**Carbonate-extracted integral membrane proteins of adult mouse spleen (rows 1–222 of 2221)**

Total membranes from adult mouse spleen were washed with sodium carbonate at pH 11 to enrich integral membrane proteins. These were solubilized, run briefly on a gel, digested with trypsin and analysed by LC-MS/MS. The study compared calcium-transporting proteins across organs.

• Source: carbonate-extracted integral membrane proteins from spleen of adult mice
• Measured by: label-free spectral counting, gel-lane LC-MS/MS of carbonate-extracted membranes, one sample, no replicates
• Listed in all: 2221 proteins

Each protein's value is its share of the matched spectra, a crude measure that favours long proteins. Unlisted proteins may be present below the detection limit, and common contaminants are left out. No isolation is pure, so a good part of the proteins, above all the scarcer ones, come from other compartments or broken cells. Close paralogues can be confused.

| gene | protein name | abundance (%) | annotated in |
| --- | --- | --- | --- |
| Myh9 | Myosin-9 | 0.87 | cytoplasm and cytoskeleton |
| Flna | Filamin-A | 0.68 | cytoplasm and cell cortex |
| Actb | Actin, cytoplasmic 1 | 0.59 | cytoplasm and cytoskeleton |
| Spta1 | Spectrin alpha chain, erythrocytic 1 | 0.57 | cytoplasm and cytoskeleton |
| Sptb | Spectrin beta chain, erythrocytic | 0.49 | cytoplasm and cytoskeleton |
| Col6a3 | Collagen alpha-3(VI) chain | 0.47 |  |
| Ank1 | Ankyrin-1 | 0.45 | cytoplasm and cytoskeleton |
| Slc25a5 | ADP/ATP translocase 2 | 0.43 | mitochondrion and membrane |
| Immt | MICOS complex subunit Mic60 | 0.41 | mitochondrion |
| Slc25a4 | ADP/ATP translocase 1 | 0.4 | mitochondrion and membrane |
| Slc4a1 | Band 3 anion transport protein | 0.4 | cell membrane and basolateral cell membrane |
| Tln1 | Talin-1 | 0.36 | cell projection and ruffle membrane |
| Vim | Vimentin | 0.36 | cytoplasm and cytoskeleton |
| Ptprc | Receptor-type tyrosine-protein phosphatase C | 0.35 | cell membrane and membrane raft |
| Eef1a1 | Elongation factor 1-alpha 1 | 0.33 | cytoplasm and nucleus |
| Nnt | NAD(P) transhydrogenase, mitochondrial | 0.32 | mitochondrion |
| Siglec1 | Sialoadhesin | 0.29 | cell membrane and secreted |
| Sptan1 | Spectrin alpha chain, non-erythrocytic 1 | 0.28 | cytoplasm and cytoskeleton |
| Iqgap1 | Ras GTPase-activating-like protein IQGAP1 | 0.27 | cell membrane and nucleus |
| Plec | Plectin | 0.27 | cytoplasm and cytoskeleton |
| Rpn1 | Dolichyl-diphosphooligosaccharide--protein glycosyltransferase subunit 1 | 0.27 | endoplasmic reticulum |
| Vdac1 | Non-selective voltage-gated ion channel VDAC1 | 0.27 | mitochondrion and cell membrane |
| Sptbn1 | Spectrin beta chain, non-erythrocytic 1 | 0.26 | cytoplasm and cytoskeleton |
| Atp1a1 | Sodium/potassium-transporting ATPase subunit alpha-1 | 0.26 | cell membrane and basolateral cell membrane |
| Lyn | Tyrosine-protein kinase Lyn | 0.25 | cell membrane and nucleus |
| Canx | Calnexin | 0.25 | endoplasmic reticulum and mitochondrion |
| Ndufs1 | NADH-ubiquinone oxidoreductase 75 kDa subunit, mitochondrial | 0.25 | mitochondrion |
| Hspa5 | Endoplasmic reticulum chaperone BiP | 0.25 | endoplasmic reticulum and melanosome |
| Esyt1 | Extended synaptotagmin-1 | 0.25 | endoplasmic reticulum and cell membrane |
| Slc25a12 | Electrogenic aspartate/glutamate antiporter SLC25A12, mitochondrial | 0.24 | mitochondrion |
| Atp5f1a | ATP synthase F(1) complex subunit alpha, mitochondrial | 0.24 | mitochondrion and cell membrane |
| Lmnb1 | Lamin-B1 | 0.24 | nucleus |
| Slc25a3 | Solute carrier family 25 member 3 | 0.24 | mitochondrion |
| Cltc | Clathrin heavy chain 1 | 0.23 | cytoplasmic vesicle membrane and membrane |
| Itga2b | Integrin alpha-IIb | 0.23 | membrane |
| Mrc1 | Macrophage mannose receptor 1 | 0.22 | endosome membrane and cell membrane |
| Man2a1 | Alpha-mannosidase 2 | 0.22 | Golgi |
| Rpn2 | Dolichyl-diphosphooligosaccharide--protein glycosyltransferase subunit 2 | 0.22 | endoplasmic reticulum |
| Phb2 | Prohibitin-2 | 0.21 | mitochondrion and cytoplasm |
| Hspa8 | Heat shock cognate 71 kDa protein | 0.21 | cytoplasm and melanosome |
| Gnai2 | Guanine nucleotide-binding protein G(i) subunit alpha-2 | 0.21 | cytoplasm and cytoskeleton |
| Dync1h1 | Cytoplasmic dynein 1 heavy chain 1 | 0.2 | cytoplasm and cytoskeleton |
| Myof | Myoferlin | 0.2 | cell membrane and nucleus |
| Atp5pb | ATP synthase peripheral stalk subunit b, mitochondrial | 0.2 | mitochondrion |
| Hk1 | Hexokinase-1 | 0.2 | mitochondrion and cytoplasm |
| Tomm70 | Mitochondrial import receptor subunit TOM70 | 0.19 | mitochondrion |
| Ehd1 | EH domain-containing protein 1 | 0.19 | recycling endosome membrane and early endosome membrane |
| Itgb2 | Integrin beta-2 | 0.19 | cell membrane and membrane raft |
| Ndufs2 | NADH dehydrogenase [ubiquinone] iron-sulfur protein 2, mitochondrial | 0.19 | mitochondrion |
| Epb41 | Protein 4.1 | 0.19 | nucleus and cytoplasm |
| Tfrc | Transferrin receptor protein 1 | 0.19 | cell membrane and melanosome |
| Stab2 | Stabilin-2 | 0.19 | cytoplasm and cell membrane |
| Itgal | Integrin alpha-L | 0.19 | cell membrane |
| Anpep | Aminopeptidase N | 0.18 | cell membrane |
| Gm49368 | Predicted gene, 49368 | 0.18 |  |
| Actn1 | Alpha-actinin-1 | 0.18 | cytoplasm and cytoskeleton |
| Syk | Tyrosine-protein kinase SYK | 0.18 | cell membrane and cytoplasm |
| Cyb5r3 | NADH-cytochrome b5 reductase 3 | 0.18 | endoplasmic reticulum and mitochondrion |
| Dock2 | Dedicator of cytokinesis protein 2 | 0.18 | endomembrane system and cytoplasm |
| Tubb4b | Tubulin beta-4B chain | 0.18 | cytoplasm and cytoskeleton |
| Des | Desmin | 0.17 | cytoplasm and myofibril |
| Ddx5 | Probable ATP-dependent RNA helicase DDX5 | 0.17 | nucleus and nucleolus |
| Eef2 | Elongation factor 2 | 0.17 | cytoplasm and nucleus |
| Itgad | Integrin alpha-D | 0.17 | membrane |
| Cp | Ceruloplasmin | 0.17 | secreted |
| Msn | Moesin | 0.17 | cell membrane and cytoplasm |
| Glg1 | Golgi apparatus protein 1 | 0.17 | cell membrane and Golgi |
| Atp5f1b | ATP synthase F(1) complex catalytic subunit beta, mitochondrial | 0.17 | mitochondrion |
| Atp2a3 | Sarcoplasmic/endoplasmic reticulum calcium ATPase 3 | 0.17 | endoplasmic reticulum and sarcoplasmic reticulum membrane |
| Atp2a2 | Sarcoplasmic/endoplasmic reticulum calcium ATPase 2 | 0.17 | endoplasmic reticulum and sarcoplasmic reticulum membrane |
| Cybb | NADPH oxidase 2 | 0.17 | cell membrane |
| Phb1 | Prohibitin 1 | 0.17 | mitochondrion and nucleus |
| Abcc3 | ATP-binding cassette sub-family C member 3 | 0.17 | basolateral cell membrane and basal cell membrane |
| Hbb-bs | Beta-globin | 0.17 |  |
| Hsp90ab1 | Heat shock protein HSP 90-beta | 0.17 | cytoplasm and melanosome |
| Itgb1 | Integrin beta-1 | 0.17 | cell membrane and cell projection |
| Opa1 | Dynamin-like GTPase OPA1, mitochondrial | 0.16 | mitochondrion |
| Col6a1 | Collagen alpha-1(VI) chain | 0.16 | secreted and extracellular space |
| Ndufv1 | NADH dehydrogenase [ubiquinone] flavoprotein 1, mitochondrial | 0.16 | mitochondrion |
| Hadha | Trifunctional enzyme subunit alpha, mitochondrial | 0.16 | mitochondrion |
| Gpd2 | Glycerol-3-phosphate dehydrogenase, mitochondrial | 0.16 | mitochondrion |
| Sec61a1 | Protein transport protein Sec61 subunit alpha isoform 1 | 0.16 | endoplasmic reticulum |
| Ckap4 | Cytoskeleton-associated protein 4 | 0.16 | endoplasmic reticulum and cell membrane |
| Epb42 | Protein 4.2 | 0.16 | cell membrane and cytoplasm |
| Lcp1 | Plastin-2 | 0.16 | cytoplasm and cytoskeleton |
| Vdac3 | Non-selective voltage-gated ion channel VDAC3 | 0.15 | mitochondrion and membrane |
| Fmnl1 | Formin-like protein 1 | 0.15 | cytoplasm and cell membrane |
| Mtco2 | Cytochrome c oxidase subunit 2 | 0.15 | mitochondrion |
| Atp5f1c | ATP synthase F(1) complex subunit gamma, mitochondrial | 0.15 | mitochondrion |
| Mpp1 | 55 kDa erythrocyte membrane protein | 0.15 | cell membrane and cell projection |
| Afg3l2 | Mitochondrial inner membrane m-AAA protease component AFG3L2 | 0.15 | mitochondrion |
| Vdac2 | Non-selective voltage-gated ion channel VDAC2 | 0.15 | mitochondrion and membrane |
| Nomo1 | BOS complex subunit NOMO1 | 0.15 | endoplasmic reticulum |
| Itgb3 | Integrin beta-3 | 0.15 | cell membrane and cell projection |
| Gapdh | Glyceraldehyde-3-phosphate dehydrogenase | 0.15 | cytoplasm and cytosol |
| Slc25a11 | Mitochondrial 2-oxoglutarate/malate carrier protein | 0.15 | mitochondrion |
| Myo1g | Unconventional myosin-Ig | 0.14 | cell membrane and cell projection |
| Sfxn1 | Sideroflexin-1 | 0.14 | mitochondrion |
| Epb41l3 | Band 4.1-like protein 3 | 0.14 | cytoplasm and cytoskeleton |
| Tuba1b | Tubulin alpha-1B chain | 0.14 | cytoplasm and cytoskeleton |
| Ndufa9 | NADH dehydrogenase [ubiquinone] 1 alpha subcomplex subunit 9, mitochondrial | 0.14 | mitochondrion |
| Emc1 | ER membrane protein complex subunit 1 | 0.14 | endoplasmic reticulum |
| Pkm | Pyruvate kinase PKM | 0.14 | cytoplasm and nucleus |
| Samm50 | Sorting and assembly machinery component 50 homolog | 0.14 | mitochondrion and cytoplasm |
| Vcam1 | Vascular cell adhesion protein 1 | 0.14 | cell membrane and secreted |
| Uqcrc1 | Cytochrome b-c1 complex subunit 1, mitochondrial | 0.14 | mitochondrion |
| Por | NADPH--cytochrome P450 reductase | 0.14 | endoplasmic reticulum |
| Plxnb2 | Plexin-B2 | 0.14 | cell membrane |
| Cpt1a | Carnitine O-palmitoyltransferase 1, liver isoform | 0.14 | mitochondrion |
| Abcb7 | Iron-sulfur clusters transporter ABCB7, mitochondrial | 0.14 | mitochondrion |
| Slc3a2 | Amino acid transporter heavy chain SLC3A2 | 0.13 | apical cell membrane and cell membrane |
| Amy2a5 | Pancreatic alpha-amylase 2a5 | 0.13 | secreted and extracellular space |
| Mogs | Mannosyl-oligosaccharide glucosidase | 0.13 | endoplasmic reticulum |
| Hnrnpm | Heterogeneous nuclear ribonucleoprotein M | 0.13 | nucleus |
| Fn1 | Fibronectin | 0.13 | secreted and extracellular space |
| Atp13a1 | Endoplasmic reticulum transmembrane helix translocase | 0.13 | endoplasmic reticulum |
| Jak1 | Tyrosine-protein kinase JAK1 | 0.13 | endomembrane system |
| Hba-a1 | Alpha globin 1 | 0.13 |  |
| Itpr1 | Inositol 1,4,5-trisphosphate-gated calcium channel ITPR1 | 0.13 | endoplasmic reticulum and cytoplasmic vesicle |
| H2-K1 | H-2 class I histocompatibility antigen, K-B alpha chain | 0.13 | membrane |
| Cyc1 | Cytochrome c1, heme protein, mitochondrial | 0.13 | mitochondrion |
| Tap2 | Antigen peptide transporter 2 | 0.13 | endoplasmic reticulum |
| Itga6 | Integrin alpha-6 | 0.13 | cell membrane |
| Epx | Eosinophil peroxidase | 0.13 | cytoplasmic granule |
| Cnp | 2',3'-cyclic-nucleotide 3'-phosphodiesterase | 0.13 | membrane and melanosome |
| Sacm1l | Phosphatidylinositol-3-phosphatase SAC1 | 0.13 | endoplasmic reticulum and Golgi |
| Cd36 | Platelet glycoprotein 4 | 0.13 | cell membrane and apical cell membrane |
| Itgax | Integrin alpha-X | 0.12 | membrane |
| Atad3a | ATPase family AAA domain-containing protein 3A | 0.12 | mitochondrion |
| Ddx3x | ATP-dependent RNA helicase DDX3X | 0.12 | cell membrane and nucleus |
| H2-Ab1 | H-2 class II histocompatibility antigen, A beta chain | 0.12 | membrane |
| Rap1b | Ras-related protein Rap-1b | 0.12 | cell membrane and cytoplasm |
| Acaa2 | 3-ketoacyl-CoA thiolase, mitochondrial | 0.12 | mitochondrion |
| Flot1 | Flotillin-1 | 0.12 | cell membrane and endosome |
| Atp8a1 | Phospholipid-transporting ATPase IA | 0.12 | cytoplasmic vesicle and secretory vesicle |
| Lman1 | Protein ERGIC-53 | 0.12 | endoplasmic reticulum and Golgi |
| Dock8 | Dedicator of cytokinesis protein 8 | 0.12 | cytoplasm and cell membrane |
| Ephx1 | Epoxide hydrolase 1 | 0.12 | microsome membrane and endoplasmic reticulum |
| Erlin2 | Erlin-2 | 0.12 | endoplasmic reticulum |
| Hspg2 | Basement membrane-specific heparan sulfate proteoglycan core protein | 0.12 | secreted and extracellular space |
| Ahnak | AHNAK nucleoprotein | 0.12 |  |
| Tkt | Transketolase | 0.12 |  |
| Dnajc11 | DnaJ homolog subfamily C member 11 | 0.12 | mitochondrion |
| Ano6 | Anoctamin-6 | 0.12 | cell membrane |
| Hadhb | Trifunctional enzyme subunit beta, mitochondrial | 0.12 | mitochondrion and endoplasmic reticulum |
| Anxa6 | Annexin A6 | 0.12 | cytoplasm and melanosome |
| C3 | Complement C3 | 0.12 | secreted and cell surface |
| Dock10 | Dedicator of cytokinesis protein 10 | 0.12 | nucleus and cytoplasm |
| Cap1 | Adenylyl cyclase-associated protein 1 | 0.12 | cell membrane |
| Tapbp | Tapasin | 0.12 | endoplasmic reticulum |
| Pdia3 | Protein disulfide-isomerase A3 | 0.12 | endoplasmic reticulum and melanosome |
| Apool | MICOS complex subunit Mic27 | 0.12 | mitochondrion |
| Stt3a | Dolichyl-diphosphooligosaccharide--protein glycosyltransferase subunit STT3A | 0.12 | endoplasmic reticulum |
| Fgr | Tyrosine-protein kinase Fgr | 0.12 | cell membrane and cell projection |
| Agk | Acylglycerol kinase, mitochondrial | 0.11 | mitochondrion |
| Stom | Stomatin | 0.11 | cell membrane and cytoplasm |
| Col6a2 | Collagen alpha-2(VI) chain | 0.11 | secreted and extracellular space |
| Cox4i1 | Cytochrome c oxidase subunit 4 isoform 1, mitochondrial | 0.11 | mitochondrion |
| Ilk | Scaffold protein ILK | 0.11 | cell junction and focal adhesion |
| Rps27a | Ubiquitin-ribosomal protein eS31 fusion protein | 0.11 | cytoplasm and nucleus |
| Rps4x | Small ribosomal subunit protein eS4 | 0.11 | cytoplasm and nucleus |
| Copa | Coatomer subunit alpha | 0.11 | cytoplasm and Golgi |
| Dpp4 | Dipeptidyl peptidase 4 | 0.11 | secreted and cell membrane |
| Tcirg1 | V-type proton ATPase subunit a | 0.11 |  |
| Sfpq | Splicing factor, proline- and glutamine-rich | 0.11 | nucleus and cytoplasm |
| Acsl1 | Long-chain-fatty-acid--CoA ligase 1 | 0.11 | mitochondrion and peroxisome |
| Abcb1a | ATP-dependent translocase ABCB1 | 0.11 | cell membrane and apical cell membrane |
| Matr3 | Matrin-3 | 0.11 | nucleus |
| Dnajc13 | DnaJ heat shock protein family (Hsp40) member C13 | 0.11 |  |
| Tap1 | Antigen peptide transporter 1 | 0.11 | endoplasmic reticulum |
| Atp6v1a | V-type proton ATPase catalytic subunit A | 0.11 | cytoplasm and cytosol |
| Ktn1 | Kinectin | 0.11 | endoplasmic reticulum |
| Fasn | Fatty acid synthase | 0.11 | cytoplasm and melanosome |
| Atp5pd | ATP synthase peripheral stalk subunit d, mitochondrial | 0.11 | mitochondrion |
| Krt19 | Keratin, type I cytoskeletal 19 | 0.11 |  |
| Snd1 | Staphylococcal nuclease domain-containing protein 1 | 0.11 | cytoplasm and nucleus |
| Epb41l2 | Band 4.1-like protein 2 | 0.11 | cytoplasm and cytoskeleton |
| Mpo | Myeloperoxidase | 0.11 | lysosome |
| Uqcrc2 | Cytochrome b-c1 complex subunit 2, mitochondrial | 0.1 | mitochondrion |
| Maoa | Amine oxidase [flavin-containing] A | 0.1 | mitochondrion |
| Cd22 | B-cell receptor CD22 | 0.1 | cell membrane |
| Rock1 | Rho-associated protein kinase 1 | 0.1 | cytoplasm and cytoskeleton |
| Actr3 | Actin-related protein 3 | 0.1 | cytoplasm and cytoskeleton |
| Hsd17b4 | Peroxisomal multifunctional enzyme type 2 | 0.1 | peroxisome |
| H4c1 | Histone H4 | 0.1 | nucleus and chromosome |
| Hnrnpu | Heterogeneous nuclear ribonucleoprotein U | 0.1 | nucleus and chromosome |
| Uba1 | Ubiquitin-like modifier-activating enzyme 1 | 0.1 | cytoplasm and mitochondrion |
| Pecam1 | Platelet endothelial cell adhesion molecule | 0.1 | cell membrane and membrane raft |
| Itga1 | Integrin alpha-1 | 0.1 | membrane |
| H2bc4 | Histone H2B type 1-C/E/G | 0.1 | nucleus and chromosome |
| Cox5b | Cytochrome c oxidase subunit 5B, mitochondrial | 0.1 | mitochondrion |
| Abcd3 | ATP-binding cassette sub-family D member 3 | 0.1 | peroxisome |
| Vcp | Transitional endoplasmic reticulum ATPase | 0.1 | cytoplasm and cytosol |
| Ndufa10 | NADH dehydrogenase [ubiquinone] 1 alpha subcomplex subunit 10, mitochondrial | 0.1 | mitochondrion |
| Hsp90b1 | Endoplasmin | 0.098 | endoplasmic reticulum and sarcoplasmic reticulum lumen |
| Coro1a | Coronin-1A | 0.098 | cytoplasm and cytoskeleton |
| Fermt3 | Fermitin family homolog 3 | 0.098 | cell projection and podosome |
| Atp2a1 | Sarcoplasmic/endoplasmic reticulum calcium ATPase 1 | 0.098 | endoplasmic reticulum and sarcoplasmic reticulum membrane |
| Serpinh1 | Serpin H1 | 0.098 | endoplasmic reticulum |
| Aqp1 | Aquaporin-1 | 0.098 | cell membrane |
| Nup210 | Nuclear pore membrane glycoprotein 210 | 0.098 | nucleus and nuclear pore complex |
| Rhoa | Transforming protein RhoA | 0.098 | cell membrane and cytoplasm |
| Ogdh | 2-oxoglutarate dehydrogenase complex component E1 | 0.098 | mitochondrion and nucleus |
| Sfxn3 | Sideroflexin-3 | 0.098 | mitochondrion |
| Flot2 | Flotillin-2 | 0.098 | cell membrane and membrane |
| Ighm | Immunoglobulin heavy constant mu | 0.098 | secreted and cell membrane |
| Slc25a13 | Electrogenic aspartate/glutamate antiporter SLC25A13, mitochondrial | 0.098 | mitochondrion |
| Mtarc2 | Mitochondrial amidoxime reducing component 2 | 0.098 | mitochondrion and peroxisome |
| Acadvl | Very long-chain specific acyl-CoA dehydrogenase, mitochondrial | 0.095 | mitochondrion |
| Mtch2 | Mitochondrial carrier homolog 2 | 0.095 | mitochondrion |
| Evl | Ena/VASP-like protein | 0.095 | cytoplasm and cytoskeleton |
| H2-D1 | H-2 class I histocompatibility antigen, D-B alpha chain | 0.095 | membrane |
| Ddost | Dolichyl-diphosphooligosaccharide--protein glycosyltransferase 48 kDa subunit | 0.092 | endoplasmic reticulum |
| Stoml2 | Stomatin-like protein 2, mitochondrial | 0.092 | cell membrane and mitochondrion |
| Acta2 | Actin, aortic smooth muscle | 0.092 | cytoplasm and cytoskeleton |
| Tomm40 | Mitochondrial import receptor subunit TOM40 homolog | 0.092 | mitochondrion |
| Chchd3 | MICOS complex subunit Mic19 | 0.092 | mitochondrion and cytoplasm |
| Aldh3a2 | Aldehyde dehydrogenase family 3 member A2 | 0.092 | membrane and microsome membrane |
| Cd180 | CD180 antigen | 0.092 | cell membrane |
| Bcap31 | B-cell receptor-associated protein 31 | 0.092 | endoplasmic reticulum |
| Arhgef1 | Rho guanine nucleotide exchange factor 1 | 0.092 | cytoplasm and membrane |
| Rab14 | Ras-related protein Rab-14 | 0.092 | recycling endosome and early endosome membrane |

The spleen filters blood, and erythrocyte membrane proteins (erythroid spectrins, ankyrin-1, band 3) are prominent. Leukocyte proteins CD45 (Ptprc), Lyn and integrin beta-2 are present, along with the macrophage receptors sialoadhesin and mannose receptor and the platelet integrin alpha-IIb. Cytoskeletal proteins such as myosin-9, filamin-A and actin lead the list, so the fraction is far from pure. Values are shares of the sample's total spectra, not amounts.